# PE O-16:0_20:3

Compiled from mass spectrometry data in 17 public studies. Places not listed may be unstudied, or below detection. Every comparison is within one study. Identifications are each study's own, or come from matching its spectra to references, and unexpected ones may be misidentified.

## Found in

  blood plasma (Homo sapiens) — 3 studies
  blood plasma (Mus musculus) — 3 studies
  tongue (Homo sapiens) — 1 study
  MCF-7 cells (Homo sapiens) — 1 study
  T-47D cells (Homo sapiens) — 1 study
  A549 cells (Homo sapiens) — 1 study
  MIA PaCa-2 cells (Homo sapiens) — 1 study
  HT-1080 cells (Homo sapiens) — 1 study
  adrenal gland (Mus musculus) — 1 study
  testis (Mus musculus) — 1 study
  heart (Mus musculus) — 1 study
  bone marrow-derived macrophages (Mus musculus) — 1 study
  heart ventricle (Mus musculus) — 1 study
  CD8+ T cells (Mus musculus) — 1 study
  white adipose tissue (Myotis lucifugus) — 1 study

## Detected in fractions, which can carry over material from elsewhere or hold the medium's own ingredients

  skeletal muscle, mitochondria (Homo sapiens) — 1 study
  kidney cortex, mitochondria (Rattus norvegicus) — 1 study

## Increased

  alkylglycerol diet vs standard chow, in dilated cardiomyopathy, in blood plasma of 26-week-old female mice: 8.8x (n=7)
  alkylglycerol diet vs standard chow, in non-transgenic mice, in blood plasma of 26-week-old female mice: 8x (n=11)
  alkylglycerol diet vs standard chow, in dilated cardiomyopathy, in blood plasma of 26-week-old male mice: 4.9x (n=8)
  TLR7 ligand (48 h) vs untreated, in bone marrow-derived macrophages from male C57BL/6J mice: 2x (n=4)
  TLR9 ligand (48 h) vs untreated, in bone marrow-derived macrophages from male C57BL/6J mice: 2x (n=4)
  TLR9 ligand (48 h) vs no ligand, both preloaded with acetylated LDL, in bone marrow-derived macrophages from male C57BL/6J mice: quantified only in TLR9 + AcLDL (n=4)
  TLR7 ligand (48 h) vs untreated, in bone marrow-derived macrophages differentiated in culture from C57BL/6J mice: 2x (n=4)
  TLR7 ligand (48 h) vs untreated, in bone marrow-derived macrophages from C57BL/6J mice: 1.6x (n=4)
  TLR4 ligand vs untreated, in bone marrow-derived macrophages from C57BL/6J mice, wild-type: 1.8x (n=4)
  TLR4 ligand plus interferon-gamma vs untreated, in bone marrow-derived macrophages from C57BL/6J mice, wild-type: 1.5x (n=4)
  phosphoethanolamine (1 day) vs control medium, in activated OT-I CD8+ T cells from mice expanded in culture: 11x (n=5)
  phosphoethanolamine (3 days) vs control medium, in activated OT-I CD8+ T cells from mice expanded in culture: 4.2x (n=5)
  phosphoethanolamine (5 days) vs control medium, in activated OT-I CD8+ T cells from mice expanded in culture: 6.8x (n=5)
  alkylglycerol diet vs standard chow, in dilated cardiomyopathy, in ventricles of 26-week-old female mice: 19x (n=7)
  alkylglycerol diet vs standard chow, in non-transgenic mice, in ventricles of 26-week-old female mice: 23x (n=11)
  alkylglycerol diet vs standard chow, in dilated cardiomyopathy, in ventricles of 26-week-old male mice: 18x (n=8)
  alkylglycerol diet vs standard chow, in non-transgenic mice, in ventricles of 26-week-old male mice: 26x (n=7)
  giredestrant (1 nM, 7 days) vs DMSO, in human T-47D breast cancer cells: 1.7x (n=4)
  palbociclib (200 nM, 7 days) vs DMSO, in human T-47D breast cancer cells: 2.4x (n=4)
  giredestrant plus palbociclib (7 days) vs DMSO, in human T-47D breast cancer cells: 2.7x (n=4)
  Fads2 knockout vs wild type, in testis of 8-10 week old male C57BL/6J mice: 9x (n=3)

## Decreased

  TLR3 ligand (24 h) vs untreated, in bone marrow-derived macrophages differentiated in culture from C57BL/6J mice: 1.5x (n=4)
  TLR3 ligand (48 h) vs untreated, in bone marrow-derived macrophages differentiated in culture from C57BL/6J mice: 1.6x (n=4)